**At3g59020 Importin beta-like SAD2 homolog, Arabidopsis thaliana**

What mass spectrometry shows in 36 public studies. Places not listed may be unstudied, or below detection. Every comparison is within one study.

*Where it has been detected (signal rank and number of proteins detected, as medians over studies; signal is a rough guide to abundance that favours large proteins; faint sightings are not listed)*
cell suspension culture [no. 1300 of 4800 (1 study)]
leaf epidermis (Arabidopsis thaliana with Fusarium graminearum) [no. 1200 of 3600 (1 study)]
leaf epidermis [no. 1300 of 3700 (1 study)]
root [no. 1700 of 5700 (6 studies, 1100 to 3800)]
shoot [no. 1600 of 4400 (5 studies, 1400 to 3100)]
mature pollen [no. 1500 of 3700 (1 study)]
seedling [no. 1800 of 4700 (13 studies, middle half 1600 to 2100)]
seed [no. 2300 of 7800 (1 study)]
whole plant [no. 1900 of 4900 (3 studies, 1000 to 2100)]
rosette [no. 1700 of 4000 (2 studies, 1500 to 2000)]
cultured cells [no. 1700 of 3500 (3 studies, 1500 to 1800)]

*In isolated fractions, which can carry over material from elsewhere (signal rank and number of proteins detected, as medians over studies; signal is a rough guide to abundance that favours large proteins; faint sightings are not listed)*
cell suspension culture, soluble fraction [no. 780 of 6000 (1 study)]

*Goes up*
iron deficiency vs control [rosette leaves of hydroponically grown Arabidopsis thaliana Col-0 plants]: 2.1-fold (n=4)
pNHP1 line vs wild type [leaves of 28-day-old Arabidopsis thaliana plants]: 3.8-fold (n=3)
pNHP2 line vs wild type [leaves of 28-day-old Arabidopsis thaliana plants]: 3.4-fold (n=3)
proUBQ10::sfGFP-MfnG (OMY-producing) vs wild type [shoots of 14-day-old Arabidopsis thaliana seedlings grown on MS Gelzan plates]: 1.8-fold (n=3)

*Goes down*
Cvi-0 vs Col-0, imbibed seeds, monosomal fraction [seeds of Arabidopsis thaliana accession Cvi-0 vs seeds of Arabidopsis thaliana accession Col-0]: 5.4-fold (n=3)
Cvi-0 vs Col-0, imbibed seeds, polysomal fraction [seeds of Arabidopsis thaliana accession Cvi-0 vs seeds of Arabidopsis thaliana accession Col-0]: 2.6-fold (n=3)
150 mM NaCl for 2 days vs untreated, in Col-0 [seedlings of Arabidopsis thaliana Col-0]: 3.9-fold (n=3)

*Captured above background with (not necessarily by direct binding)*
YFP-RH3 pull-down vs untransformed control, Pst DC3000 hrcC- inoculated [anti-GFP pull-downs from leaves of adult Arabidopsis thaliana plants inoculated with Pseudomonas syringae pv. tomato DC3000 hrcC-]: quantified only in RH3 hrcC- (n=3)